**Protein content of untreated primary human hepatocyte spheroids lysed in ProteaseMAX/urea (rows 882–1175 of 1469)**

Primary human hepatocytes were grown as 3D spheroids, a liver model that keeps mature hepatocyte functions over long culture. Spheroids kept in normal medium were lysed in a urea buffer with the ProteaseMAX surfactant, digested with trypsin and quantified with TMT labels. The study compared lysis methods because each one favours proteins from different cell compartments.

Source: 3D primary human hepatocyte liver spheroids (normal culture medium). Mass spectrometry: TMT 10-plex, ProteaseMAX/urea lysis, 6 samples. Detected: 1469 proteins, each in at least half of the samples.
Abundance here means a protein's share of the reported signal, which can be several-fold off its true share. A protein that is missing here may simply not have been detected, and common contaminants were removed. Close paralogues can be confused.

882. NDUFA5 | 0.017%
883. PSMA1 | 0.017%
884. RTCB | 0.017%, found in 3 of 6
885. NHERF1 | 0.016%
886. SEC24D | 0.016%
887. GCN1 | 0.016%
888. ACAT2 | 0.016%
889. HMGCS1 | 0.016%
890. ATP5MF | 0.016%
891. KHSRP | 0.016%
892. ANGPTL8 | 0.016%
893. ARL8B | 0.016%
894. RPL37A | 0.016%
895. FBP2 | 0.016%
896. RDX | 0.016%
897. CBS | 0.016%
898. NOP56 | 0.016%
899. CORO1C | 0.016%
900. RER1 | 0.016%
901. PGAM5 | 0.016%
902. PITRM1 | 0.016%
903. EIF1AX | 0.016%
904. ADIRF | 0.016%
905. FUS | 0.016%
906. TPP1 | 0.016%
907. PLOD2 | 0.016%
908. YWHAB | 0.016%
909. CYP2B6 | 0.015%
910. SIGMAR1 | 0.015%
911. ZMPSTE24 | 0.015%
912. NDUFA6 | 0.015%
913. SORBS2 | 0.015%
914. ARCN1 | 0.015%
915. PSMA2 | 0.015%
916. SEC62 | 0.015%
917. SRSF6 | 0.015%
918. TMEM126A | 0.015%
919. GHITM | 0.015%
920. CSDE1 | 0.015%
921. UQCRH | 0.015%
922. AKR1D1 | 0.015%
923. PTRH2 | 0.015%
924. PPL | 0.015%
925. PDHX | 0.015%
926. NSF | 0.015%
927. EIF4B | 0.015%
928. EWSR1 | 0.015%
929. MESD | 0.015%
930. DNAJB11 | 0.015%
931. ARPC3 | 0.015%
932. ABHD14B | 0.015%
933. UQCR10 | 0.015%
934. ATIC | 0.015%
935. FLOT2 | 0.014%
936. PRPF19 | 0.014%
937. TIMM44 | 0.014%
938. ADI1 | 0.014%
939. MYO18A | 0.014%
940. RGN | 0.014%, found in 3 of 6
941. HDHD3 | 0.014%
942. IMPDH2 | 0.014%, found in 3 of 6
943. C4BPA | 0.014%
944. TOLLIP | 0.014%
945. PAICS | 0.014%
946. MRPS27 | 0.014%
947. DPYSL2 | 0.014%
948. RPLP1 | 0.014%
949. DDX39B | 0.014%, found in 3 of 6
950. GSTT1 | 0.014%
951. TARDBP | 0.014%
952. CD59 | 0.014%
953. TMX1 | 0.014%
954. ECHDC2 | 0.014%
955. ABCC6 | 0.014%
956. TBCA | 0.014%
957. PLS3 | 0.014%
958. MAIP1 | 0.014%
959. NAPA | 0.014%
960. RPL29 | 0.014%
961. THEM6 | 0.014%, found in 3 of 6
962. SNRPD2 | 0.014%
963. CLTA | 0.014%
964. TIMM13 | 0.014%
965. TOMM40 | 0.014%
966. MYDGF | 0.014%
967. SEPTIN7 | 0.013%
968. GCSH | 0.013%
969. NDUFB3 | 0.013%
970. DHRS2 | 0.013%
971. FDFT1 | 0.013%
972. AGK | 0.013%
973. CSNK2A1 | 0.013%
974. DNPH1 | 0.013%
975. HDHD5 | 0.013%
976. ABCB1 | 0.013%
977. PSMB1 | 0.013%
978. SLC25A22 | 0.013%
979. TARS2 | 0.013%
980. DDX17 | 0.013%
981. SPCS3 | 0.013%
982. AMT | 0.013%
983. EIF5 | 0.013%
984. MMAB | 0.013%
985. TMED4 | 0.013%
986. QARS1 | 0.013%
987. EBP | 0.013%
988. STIP1 | 0.013%
989. GAA | 0.013%
990. MANF | 0.013%
991. SAA2 | 0.013%
992. NDUFA8 | 0.013%
993. PSMA5 | 0.013%
994. SGPL1 | 0.013%, found in 3 of 6
995. CAND1 | 0.012%
996. MGAT1 | 0.012%
997. SLC25A4 | 0.012%
998. ALG5 | 0.012%
999. EIF3CL | 0.012%, found in 3 of 6
1000. GSR | 0.012%, found in 3 of 6
1001. PDCD6 | 0.012%
1002. TM9SF2 | 0.012%
1003. ATP5PF | 0.012%
1004. FAHD1 | 0.012%
1005. PRG4 | 0.012%
1006. CPOX | 0.012%
1007. HSPA4 | 0.012%
1008. SEPHS2 | 0.012%, found in 3 of 6
1009. TPM1 | 0.012%
1010. SEC11C | 0.012%
1011. PTGES2 | 0.012%
1012. RRAS2 | 0.012%
1013. ADH6 | 0.012%
1014. ERG28 | 0.012%
1015. NDUFB6 | 0.012%
1016. ACSF3 | 0.012%
1017. TXNDC17 | 0.012%
1018. EHD4 | 0.012%
1019. CD81 | 0.012%
1020. PRRC1 | 0.012%
1021. TIMM8A | 0.012%
1022. APOH | 0.012%
1023. HNRNPA0 | 0.011%
1024. DIAPH1 | 0.011%
1025. YWHAQ | 0.011%
1026. ATP6V0D1 | 0.011%
1027. TPM4 | 0.011%
1028. COMTD1 | 0.011%
1029. EIF3B | 0.011%
1030. DHRS7B | 0.011%
1031. HPX | 0.011%
1032. TTC38 | 0.011%
1033. NUCKS1 | 0.011%
1034. GC | 0.011%
1035. AK1 | 0.011%
1036. SF3B1 | 0.011%
1037. SEL1L | 0.011%
1038. SSR3 | 0.011%
1039. DMGDH | 0.011%
1040. PSMB4 | 0.011%
1041. CYB5R1 | 0.011%
1042. HNRNPD | 0.011%, found in 3 of 6
1043. RAB5IF | 0.011%, found in 3 of 6
1044. STT3B | 0.011%, found in 3 of 6
1045. ACTR3 | 0.011%
1046. CTH | 0.011%
1047. CLYBL | 0.011%
1048. DAD1 | 0.011%, found in 3 of 6
1049. SEC13 | 0.011%
1050. IDH3B | 0.011%
1051. XPO1 | 0.011%
1052. MARS1 | 0.011%, found in 3 of 6
1053. FGL1 | 0.01%
1054. VNN1 | 0.01%
1055. PSME2 | 0.01%
1056. F13A1 | 0.01%
1057. ECHDC1 | 0.01%
1058. IARS1 | 0.01%
1059. GGH | 0.01%, found in 3 of 6
1060. RMDN3 | 0.01%
1061. DPM1 | 0.01%
1062. F9 | 0.01%, found in 3 of 6
1063. BHMT2 | 0.01%
1064. TOMM5 | 0.01%, found in 3 of 6
1065. MYH10 | 0.01%
1066. CFL2 | 0.01%
1067. L2HGDH | 0.01%
1068. RPS29 | 0.01%, found in 3 of 6
1069. RALA | 0.01%
1070. ITGAV | 0.01%
1071. POLDIP2 | 0.0099%
1072. UPB1 | 0.0099%
1073. H1-0 | 0.0099%
1074. ACTR1A | 0.0098%
1075. VAT1 | 0.0097%, found in 3 of 6
1076. MAVS | 0.0097%
1077. ALG1 | 0.0097%
1078. CAVIN1 | 0.0097%
1079. ARPC4 | 0.0097%
1080. ISOC1 | 0.0096%
1081. NDUFV2 | 0.0096%
1082. C11orf54 | 0.0096%
1083. USP5 | 0.0096%
1084. SFXN2 | 0.0096%
1085. NUDT5 | 0.0095%
1086. ERO1A | 0.0095%
1087. PLG | 0.0095%, found in 3 of 6
1088. TIMM9 | 0.0095%
1089. COASY | 0.0094%
1090. HSD17B7 | 0.0094%
1091. CHDH | 0.0094%
1092. KPNB1 | 0.0094%, found in 3 of 6
1093. DARS2 | 0.0093%
1094. RAB5B | 0.0093%
1095. MAN2A1 | 0.0092%
1096. PSMB3 | 0.0092%
1097. ME1 | 0.0092%
1098. MTX2 | 0.0091%
1099. RPL36AL | 0.0091%
1100. ADK | 0.0091%
1101. GUSB | 0.0091%
1102. CALU | 0.0091%
1103. CHMP4B | 0.0091%
1104. EDF1 | 0.0091%
1105. PMVK | 0.0091%
1106. C2orf72 | 0.0089%
1107. KNG1 | 0.0089%
1108. ARPC5 | 0.0089%, found in 3 of 6
1109. PGLS | 0.0089%
1110. CBX3 | 0.0088%
1111. GLO1 | 0.0088%
1112. PTMA | 0.0088%
1113. G3BP2 | 0.0088%
1114. TMEM205 | 0.0087%
1115. TM9SF3 | 0.0087%
1116. BAG2 | 0.0087%
1117. PUF60 | 0.0087%, found in 3 of 6
1118. PALM3 | 0.0086%
1119. RAB1B | 0.0085%
1120. MECR | 0.0085%
1121. BCKDHB | 0.0085%, found in 3 of 6
1122. CYB5B | 0.0085%
1123. MYLK | 0.0085%
1124. HMOX2 | 0.0085%
1125. ACP2 | 0.0085%
1126. HACD3 | 0.0084%
1127. PSMD7 | 0.0084%
1128. PAFAH1B2 | 0.0083%
1129. TOM1 | 0.0083%
1130. ASGR2 | 0.0082%
1131. BZW1 | 0.0082%
1132. TGFBI | 0.0081%
1133. AP2B1 | 0.0081%
1134. GYS2 | 0.0081%
1135. PSMB7 | 0.0081%, found in 3 of 6
1136. BLVRB | 0.0081%
1137. ACTR2 | 0.0081%
1138. TJP2 | 0.008%
1139. DNAJC11 | 0.008%
1140. NDUFB8 | 0.008%, found in 3 of 6
1141. OTUB1 | 0.008%
1142. SUOX | 0.0079%
1143. ASAH1 | 0.0079%
1144. NSUN2 | 0.0079%
1145. HSD3B7 | 0.0079%
1146. SEPTIN2 | 0.0079%
1147. MRPS34 | 0.0078%
1148. SFXN5 | 0.0078%, found in 3 of 6
1149. ATP6V1E1 | 0.0078%
1150. STIM1 | 0.0077%
1151. GSTP1 | 0.0077%
1152. ABHD10 | 0.0077%, found in 3 of 6
1153. AP2A1 | 0.0077%
1154. GNG12 | 0.0077%
1155. TIMM50 | 0.0077%, found in 3 of 6
1156. TMUB1 | 0.0076%
1157. TSKU | 0.0076%
1158. UCHL3 | 0.0076%
1159. FTL | 0.0076%
1160. UFL1 | 0.0075%
1161. PDXDC1 | 0.0075%
1162. NIT1 | 0.0075%
1163. CYP4F3 | 0.0075%
1164. TXLNA | 0.0074%, found in 3 of 6
1165. TRIM25 | 0.0074%, found in 3 of 6
1166. SACM1L | 0.0074%
1167. PPA1 | 0.0074%, found in 3 of 6
1168. PSMD8 | 0.0074%
1169. KPNA6 | 0.0074%, found in 3 of 6
1170. SEPTIN9 | 0.0073%, found in 3 of 6
1171. GDF15 | 0.0073%, found in 3 of 6
1172. SRP68 | 0.0073%, found in 3 of 6
1173. CTSL | 0.0073%, found in 3 of 6
1174. PLIN4 | 0.0073%, found in 3 of 6
1175. INHBE | 0.0073%